== Saccharomyces cerevisiae NUS1 – Dehydrodolichyl diphosphate synthase complex subunit NUS1 [Q12063] ==

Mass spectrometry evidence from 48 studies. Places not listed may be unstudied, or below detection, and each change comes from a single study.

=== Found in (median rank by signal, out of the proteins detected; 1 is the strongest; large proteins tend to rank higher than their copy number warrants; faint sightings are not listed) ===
- meiotic cells | #480 of 2600 (1 study)
- cultured cells | #1900 of 3800 (38 studies, middle half 1600 to 2000)

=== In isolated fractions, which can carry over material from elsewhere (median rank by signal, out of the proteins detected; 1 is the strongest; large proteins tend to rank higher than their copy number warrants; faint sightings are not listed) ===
- cultured cells, ER membranes, Rtn1 immunoisolation | #160 of 1600 (1 study)
- cultured cells, vacuolar membrane | #290 of 2600 (1 study)
- cultured cells, carbonate-washed membranes | #380 of 2900 (1 study)
- cultured cells, ER membranes, Elo3 immunoisolation | #400 of 2100 (1 study)
- cultured cells, vacuoles | #330 of 1200 (3 studies, 280 to 330)
- cultured cells, crude membranes | #810 of 3500 (1 study)
- cultured cells, 6,000 g pellet | #1200 of 4000 (1 study)

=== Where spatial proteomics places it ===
- endoplasmic reticulum | yeast cells

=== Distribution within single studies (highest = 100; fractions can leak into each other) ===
- fractions of cultured cells: ER membranes, Rtn1 immunoisolation 100, carbonate-washed membranes 24, crude membranes 12, whole 7
- fractions of cultured cells: 3,000 g pellet 100, 1,000 g pellet 99, 6,000 g pellet 90, 12,000 g pellet 56, down to 24,000 g pellet 35

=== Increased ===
- wild-type Saccharomyces cerevisiae cells grown in SCD medium | tunicamycin (4 h) vs untreated | 2.6x (n=4)
- wild-type Saccharomyces cerevisiae cells grown in SCD medium | tunicamycin (2 h) vs untreated | 1.6x (n=4)
- wild-type Saccharomyces cerevisiae cells grown in SCD medium | tunicamycin (4 h) vs untreated, in rpn4 deletion cells | 2x (n=4)
- diploid SK1 budding yeast cells | 10 h vs 0 h in sporulation medium | 2.8x (n=3)
- whole-cell homogenate of Saccharomyces cerevisiae (strain SSY122) cells grown in SCD medium | 8 mM DTT (2 h) vs untreated | 2.2x (n=3)
- whole-cell homogenate of Saccharomyces cerevisiae (strain SSY122) cells grown in SCD medium | 2 ug/ml tunicamycin (3 h) vs untreated | 3x (n=3)

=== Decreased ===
- clarified lysate of Saccharomyces cerevisiae BY4742 cells from log-phase culture | desiccated and rehydrated soluble fraction vs total lysate | 2.6x (n=3)

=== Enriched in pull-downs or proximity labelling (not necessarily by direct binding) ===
- anti-ALFA pull-downs from Saccharomyces cerevisiae cells | ALFA-tagged Lcb1 pull-down vs untagged control pull-down | 2.2x (n=3)
- anti-ALFA pull-downs from Saccharomyces cerevisiae cells | ALFA-tagged Lcb1 lacking transmembrane helix 1 pull-down vs untagged control pull-down | 2.4x (n=3)
- streptavidin pull-downs from Saccharomyces cerevisiae cells overexpressing Pex3 under the TEF1 promoter, grown in YPAD with biotin | Pex3-TurboID pull-down vs control without TurboID, both with 100 µM biotin for 3 h | quantified only in Pex3-TurboID (n=3)

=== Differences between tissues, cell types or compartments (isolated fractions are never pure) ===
- Saccharomyces cerevisiae cells expressing Elo3 bait grown in SCD complete medium | Elo3-isolated ER membranes vs whole cell lysate | 5.4x higher (n=3)
- Saccharomyces cerevisiae cells expressing Rtn1 bait grown in SCD complete medium | Rtn1-isolated ER membranes vs whole cell lysate | 5.1x higher (n=3)

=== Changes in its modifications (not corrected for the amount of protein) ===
- S60 phosphorylation (Q12063): Saccharomyces cerevisiae cells grown in synthetic dextrose complete medium | npr1 deletion vs wild type, both treated with rapamycin for 1 h | 11x lower (n=3)
- S60 phosphorylation (Q12063): Saccharomyces cerevisiae cells grown in SD medium | heat shock vs exponential growth, both untreated | 5.3x lower (n=3)
- S60 phosphorylation (Q12063): Saccharomyces cerevisiae wild-type cells grown in synthetic dextrose complete medium | nitrogen starvation vs exponential growth, wild type | 15x higher (n=6)